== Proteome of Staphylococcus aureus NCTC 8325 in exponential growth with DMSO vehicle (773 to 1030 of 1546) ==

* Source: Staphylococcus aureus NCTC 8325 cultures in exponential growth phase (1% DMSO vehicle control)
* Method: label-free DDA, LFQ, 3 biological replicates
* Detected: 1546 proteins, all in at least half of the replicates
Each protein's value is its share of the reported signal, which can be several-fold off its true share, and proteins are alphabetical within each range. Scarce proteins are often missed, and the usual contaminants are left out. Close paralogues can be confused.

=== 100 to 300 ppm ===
gene	protein
aldH1	4,4'-diaponeurosporen-aldehyde dehydrogenase
apt	Adenine phosphoribosyltransferase
coaW	Type II pantothenate kinase
fapR	Transcription factor FapR
hly	Alpha-hemolysin
lacG	6-phospho-beta-galactosidase
menE	2-succinylbenzoate--CoA ligase
mtlD	Mannitol-1-phosphate 5-dehydrogenase
nanE	Putative N-acetylmannosamine-6-phosphate 2-epimerase
oatA	O-acetyltransferase OatA
pgcA	Phosphoglucomutase
pyrB	Aspartate carbamoyltransferase catalytic subunit
rbsD	D-ribose pyranase
rnc	Ribonuclease 3
SAOUHSC_00144	Putative long chain fatty acid-CoA ligase VraA
SAOUHSC_00175	Multiple sugar-binding transport ATP-binding protein, putative
SAOUHSC_00414	MpsC domain-containing protein
SAOUHSC_00462	Uncharacterized protein
SAOUHSC_00468	RidA family protein
SAOUHSC_00555	Hydrolase, haloacid dehalogenase-like
SAOUHSC_00712	Aldo_ket_red domain-containing protein
SAOUHSC_00720	6-carboxy-5,6,7,8-tetrahydropterin synthase
SAOUHSC_00749	Fe/B12 periplasmic-binding domain-containing protein
SAOUHSC_00779	UvrABC system protein B
SAOUHSC_00808	DUF5067 domain-containing protein
SAOUHSC_00860	5-nucleotidase family protein
SAOUHSC_00942	GTP pyrophosphokinase, putative
SAOUHSC_00997	Uncharacterized protein SAOUHSC_00997
SAOUHSC_01026	Class I SAM-dependent rRNA methyltransferase
SAOUHSC_01061	Uncharacterized protein
SAOUHSC_01145	Penicillin-binding protein 1
SAOUHSC_01206	UPF0122 protein SAOUHSC_01206
SAOUHSC_01264	Uncharacterized protein
SAOUHSC_01275	Aquaporin family protein
SAOUHSC_01414	Uncharacterized protein
SAOUHSC_01425	N-acetyltransferase domain-containing protein
SAOUHSC_01675	Iron transporter
SAOUHSC_01701	YqeG family HAD IIIA-type phosphatase
SAOUHSC_01720	Putative pre-16S rRNA nuclease
SAOUHSC_01791	Primosomal protein DnaI
SAOUHSC_01882	Hydrolase_4 domain-containing protein
SAOUHSC_02028	PhiETA ORF57-like protein
SAOUHSC_02043	Phage head protein, putative
SAOUHSC_02131	UPF0316 protein SAOUHSC_02131
SAOUHSC_02443	Alkaline shock response membrane anchor protein AmaP
SAOUHSC_02555	Acyl-CoA_dh_2 domain-containing protein
SAOUHSC_02594	HAD family hydrolase
SAOUHSC_02690	ZinT domain-containing protein
SAOUHSC_02849	Pyruvate oxidase, putative
SAOUHSC_02929	Putative long chain fatty acid-CoA ligase VraA
SAOUHSC_02975	Mannitol-specific phosphotransferase enzyme IIA component
SAOUHSC_03022	UPF0312 protein SAOUHSC_03022
SAOUHSC_03049	ParB domain-containing protein
sarZ	HTH-type transcriptional regulator SarZ
secE	Protein translocase subunit SecE
smc	Chromosome partition protein Smc
srrB	Sensor protein SrrB
tarD	Glycerol-3-phosphate cytidylyltransferase
tmk	Thymidylate kinase

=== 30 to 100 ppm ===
gene name	protein name
acyP	Acylphosphatase
alr1	Alanine racemase 1
argG	Argininosuccinate synthase
arlR	Response regulator ArlR
aroA	3-phosphoshikimate 1-carboxyvinyltransferase
aroC	Chorismate synthase
aroE	Shikimate dehydrogenase (NADP(+))
azoR	FMN-dependent NADH:quinone oxidoreductase
coaD	Phosphopantetheine adenylyltransferase
ctsR	Transcriptional regulator CtsR
divIB	Cell division protein DivIB
dltC	D-alanyl carrier protein
dnaJ	Chaperone protein DnaJ
essB	Type VII secretion system protein EssB
essG	Type VII secretion system protein EsaG
fabZ	3-hydroxyacyl-[acyl-carrier-protein] dehydratase FabZ
gatD	Lipid II isoglutaminyl synthase (glutamine-hydrolyzing) subunit GatD
hutG	Formimidoylglutamase
lacA	Galactose-6-phosphate isomerase subunit LacA
lacB	Galactose-6-phosphate isomerase subunit LacB
lrgB	Antiholin-like protein LrgB
lysA	Diaminopimelate decarboxylase
lytR	Transcriptional regulatory protein LytR
mcsA	Protein-arginine kinase activator protein
mrnC	Mini-ribonuclease 3
murI	Glutamate racemase
nagB	Glucosamine-6-phosphate deaminase
nanA	N-acetylneuraminate lyase
nth	Endonuclease III
nusB	Transcription antitermination protein NusB
purF	Amidophosphoribosyltransferase
purK	N5-carboxyaminoimidazole ribonucleotide synthase
purL	Phosphoribosylformylglycinamidine synthase subunit PurL
purQ	Phosphoribosylformylglycinamidine synthase subunit PurQ
Q2FXF4	LYZ2 domain-containing protein
queH	Epoxyqueuosine reductase QueH
rlmH	Ribosomal RNA large subunit methyltransferase H
rnhB	Ribonuclease HII
rnr	Ribonuclease R
rnz	Ribonuclease Z
rpe	Ribulose-phosphate 3-epimerase
rqcP	S4 domain-containing protein
rsmI	Ribosomal RNA small subunit methyltransferase I
saeS	Histidine protein kinase SaeS
SAOUHSC_00030	TIGR04141 family sporadically distributed protein
SAOUHSC_00039	tRNA-dihydrouridine synthase
SAOUHSC_00122	Capsular polysaccharide biosynthesis protein Cap5I, putative
SAOUHSC_00135	DUF4242 domain-containing protein
SAOUHSC_00180	Gfo/Idh/MocA family oxidoreductase
SAOUHSC_00211	IU_nuc_hydro domain-containing protein
SAOUHSC_00236	6-phospho-beta-glucosidase, putative
SAOUHSC_00244	Uncharacterized protein
SAOUHSC_00253	Uncharacterized protein
SAOUHSC_00296	ROK family protein
SAOUHSC_00310	Ascorbate-specific PTS system EIIC component
SAOUHSC_00314	HTH marR-type domain-containing protein
SAOUHSC_00330	DUF1398 domain-containing protein
SAOUHSC_00359	Phosphoglycerate mutase family protein
SAOUHSC_00370	Uncharacterized protein
SAOUHSC_00422	Trans-sulfuration enzyme family protein, putative
SAOUHSC_00455	PSP1 C-terminal domain-containing protein
SAOUHSC_00490	7,8-dihydroneopterin aldolase
SAOUHSC_00501	NupC/NupG family nucleoside CNT transporter
SAOUHSC_00508	TRAM domain-containing protein
SAOUHSC_00514	NYN domain-containing protein
SAOUHSC_00540	dNK domain-containing protein
SAOUHSC_00551	DUF1806 family protein
SAOUHSC_00577	Mevalonate kinase
SAOUHSC_00579	Phosphomevalonate kinase
SAOUHSC_00615	Haloacid dehalogenase-like hydrolase, putative
SAOUHSC_00616	AB hydrolase-1 domain-containing protein
SAOUHSC_00637	ABC transporter domain-containing protein
SAOUHSC_00688	Cytokinin riboside 5-monophosphate phosphoribohydrolase
SAOUHSC_00707	Tagatose-6-phosphate kinase
SAOUHSC_00730	DNA helicase
SAOUHSC_00738	MFS domain-containing protein
SAOUHSC_00760	Uncharacterized membrane protein SAOUHSC_00760
SAOUHSC_00763	YigZ family protein
SAOUHSC_00776	Excinuclease ABC, B subunit
SAOUHSC_00802	Carboxylesterase, putative
SAOUHSC_00806	Uncharacterized protein
SAOUHSC_00864	DUF86 domain-containing protein
SAOUHSC_00881	4HBT domain-containing protein
SAOUHSC_00892	S1 motif domain-containing protein
SAOUHSC_00930	Oligopeptide ABC transporter, ATP-binding protein, putative
SAOUHSC_00958	Serine protease HtrA-like
SAOUHSC_00973	Uncharacterized protein
SAOUHSC_00974	Glycosyl transferase, group 1
SAOUHSC_00976	Fe/B12 periplasmic-binding domain-containing protein
SAOUHSC_00995	Putative acetyltransferase SAOUHSC_00995
SAOUHSC_01098	DNA polymerase beta
SAOUHSC_01110	Fibrinogen-binding protein
SAOUHSC_01174	3-dmu-9_3-mt domain-containing protein
SAOUHSC_01182	Peptide deformylase
SAOUHSC_01255	Peptidase_M16_C domain-containing protein
SAOUHSC_01259	HTH cro/C1-type domain-containing protein
SAOUHSC_01274	Glycerol uptake operon antiterminator regulatory protein
SAOUHSC_01316	Thermonuclease
SAOUHSC_01336	UPF0291 protein SAOUHSC_01336
SAOUHSC_01348	4HBT domain-containing protein
SAOUHSC_01427	Probable CtpA-like serine protease
SAOUHSC_01436	Bacilliredoxin SAOUHSC_01436
SAOUHSC_01455	Dynamin N-terminal domain-containing protein
SAOUHSC_01456	PepSY domain-containing protein
SAOUHSC_01459	DUF4889 domain-containing protein
SAOUHSC_01468	YpoC-like domain-containing protein
SAOUHSC_01475	N-acetyl-alpha-D-glucosaminyl L-malate synthase BshA
SAOUHSC_01476	MazG domain-containing protein
SAOUHSC_01486	Heptaprenyl diphosphate syntase component II, putative
SAOUHSC_01497	L-asparaginase, putative
SAOUHSC_01577	Conserved hypothetical phage protein
SAOUHSC_01593	NUDIX domain protein
SAOUHSC_01610	Bacilliredoxin SAOUHSC_01610
SAOUHSC_01627	Lipoprotein
SAOUHSC_01652	Penicillin-binding protein 3
SAOUHSC_01665	CBS domain protein
SAOUHSC_01692	CMP/dCMP-type deaminase domain-containing protein
SAOUHSC_01700	CP-type G domain-containing protein
SAOUHSC_01711	AHS2 domain-containing protein
SAOUHSC_01727	Cysteine desulfurase
SAOUHSC_01729	Uncharacterized protein
SAOUHSC_01730	UPF0337 protein SAOUHSC_01730
SAOUHSC_01734	AAA domain-containing protein
SAOUHSC_01742	GTP pyrophosphokinase
SAOUHSC_01759	Cell shape-determining protein MreC
SAOUHSC_01800	Two-component response regulator, putative
SAOUHSC_01802	Citrate synthase (unknown stereospecificity)
SAOUHSC_01813	CBS domain-containing protein
SAOUHSC_01836	PTS glucose transporter subunit IIBC
SAOUHSC_01854	Maebl
SAOUHSC_01874	Rhodanese domain-containing protein
SAOUHSC_01896	Staphylococcal protein
SAOUHSC_01932	Type I restriction-modification enzyme, S subunit, EcoA family, putative
SAOUHSC_01973	HD domain-containing protein
SAOUHSC_01990	Amino acid ABC transporter, ATP-binding protein, putative
SAOUHSC_01998	Hydroxyacid dehydrogenase
SAOUHSC_02013	Uncharacterized protein SAOUHSC_02013
SAOUHSC_02016	Conserved hypothetical phage protein
SAOUHSC_02084	Phage repressor protein, putative
SAOUHSC_02091	HotDog ACOT-type domain-containing protein
SAOUHSC_02103	UPF0421 protein SAOUHSC_02103
SAOUHSC_02267	Fructokinase, putative
SAOUHSC_02269	Sucrose operon repressor, putative
SAOUHSC_02276	MutS domain V protein
SAOUHSC_02280	tRNA threonylcarbamoyladenosine biosynthesis protein TsaE
SAOUHSC_02308	YdbS-like PH domain-containing protein
SAOUHSC_02322	Copper-sensing transcriptional repressor CsoR
SAOUHSC_02335	YwpF protein
SAOUHSC_02364	HTH hxlR-type domain-containing protein
SAOUHSC_02367	DUF2529 domain-containing protein
SAOUHSC_02370	N-acetyltransferase domain-containing protein
SAOUHSC_02387	NAD(P)-bd_dom domain-containing protein
SAOUHSC_02397	ABC transporter, ATP-binding protein, putative
SAOUHSC_02400	PTS system mannitol-specific EIICB component
SAOUHSC_02406	YbbR-like domain-containing protein
SAOUHSC_02460	Aldo_ket_red domain-containing protein
SAOUHSC_02465	Uncharacterized hydrolase SAOUHSC_02465
SAOUHSC_02515	Uncharacterized protein
SAOUHSC_02523	DNA repair/chromosome segregation ATPase
SAOUHSC_02553	IU_nuc_hydro domain-containing protein
SAOUHSC_02604	SDR family oxidoreductase
SAOUHSC_02605	M20_dimer domain-containing protein
SAOUHSC_02620	DUF805 domain-containing protein
SAOUHSC_02626	Uncharacterized protein
SAOUHSC_02627	Abhydrolase_3 domain-containing protein
SAOUHSC_02630	Biotin_lipoyl_2 domain-containing protein
SAOUHSC_02649	CDP-glycerol glycerophosphotransferase family protein
SAOUHSC_02654	Ferredoxin--NADP reductase
SAOUHSC_02668	DUF3139 domain-containing protein
SAOUHSC_02683	Assimilatory nitrite reductase
SAOUHSC_02694	Thioredoxin-like_fold domain-containing protein
SAOUHSC_02697	Amino acid ABC transporter, ATP-binding protein, putative
SAOUHSC_02737	Epimerase/dehydratase, putative
SAOUHSC_02747	DUF1801 domain-containing protein
SAOUHSC_02791	Pyrophosphohydrolase, putative
SAOUHSC_02830	D-lactate dehydrogenase
SAOUHSC_02875	D-lactate dehydrogenase
SAOUHSC_02905	DUF4176 domain-containing protein
SAOUHSC_02915	PepX_C domain-containing protein
SAOUHSC_02921	Alpha-acetolactate decarboxylase
SAOUHSC_02937	Choline transporter, putative
SAOUHSC_02962	S-formylglutathione hydrolase
SAOUHSC_02976	Mannose-6-phosphate isomerase
SAOUHSC_02978	Phage infection protein, putative
SAOUHSC_03030	Sodium-dependent dicarboxylate transporter SdcS
sasG	Surface protein G
scpB	Segregation and condensation protein B
sle1	N-acetylmuramoyl-L-alanine amidase sle1
smpB	SsrA-binding protein
tarF	Teichoic acid glycerol-phosphate transferase
tarI'	Ribitol-5-phosphate cytidylyltransferase 2
thiI	Probable tRNA sulfurtransferase
tilS	tRNA(Ile)-lysidine synthase
topB	DNA topoisomerase 3
trmR	tRNA 5-hydroxyuridine methyltransferase
truB	tRNA pseudouridine synthase B
tsaD	tRNA N6-adenosine threonylcarbamoyltransferase
walK	Sensor protein kinase WalK
yidC	Membrane protein insertase YidC